Adam3 A disintegrin and metallopeptidase domain 3 in Mus musculus

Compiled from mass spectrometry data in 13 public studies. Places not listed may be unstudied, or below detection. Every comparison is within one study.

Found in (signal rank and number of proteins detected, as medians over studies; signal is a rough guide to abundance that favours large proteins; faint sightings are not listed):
- sperm; no. 680 of 4200 (3 studies, 310 to 1000)
- testis; no. 1500 of 5500 (4 studies, 1100 to 2000)
- round spermatids; no. 3300 of 5200 (1 study)

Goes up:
- zygotene vs leptotene spermatocytes, in sorted male germ cells from mouse testis: quantified only in Zygotene (n=3)
- young plasma sEV injection vs PBS injection, in testis of 21-month-old male C57BL/6J mice: 1.4-fold (n=4)

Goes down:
- round spermatids vs late diplotene spermatocytes, in sorted male germ cells from mouse testis: 3-fold (n=3)
- Tmem232 knockout vs wild type, in sperm from the cauda epididymis of 8-week-old male mice: 3.2-fold (n=3)
- human aromatase overexpression (AROM+) vs wild type, in testis of 11-month-old male mice: 2.4-fold (n=3)
- Mov10l1 conditional knockout vs littermate control, in testes of adult mice: 300-fold (n=5)
- NHWD870 (4 mg/kg, 3 weeks) vs untreated, in testis of six-week-old male C57 mice: 2.1-fold (n=3)